## Polymeric immunoglobulin receptor (PIGR) in Gallus gallus [A0A8V1ACV0]

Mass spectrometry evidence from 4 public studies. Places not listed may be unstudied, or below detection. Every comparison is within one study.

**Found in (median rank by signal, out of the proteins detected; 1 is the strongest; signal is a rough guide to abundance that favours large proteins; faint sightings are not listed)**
* egg vitelline membrane	rank 15 of 120 (1 study)
* blood plasma	rank 220 of 660 (1 study)
* bursa of Fabricius (Gallus gallus with Reticuloendotheliosis virus)	rank 2100 of 5600 (1 study)
* liver	rank 3100 of 5300 (1 study)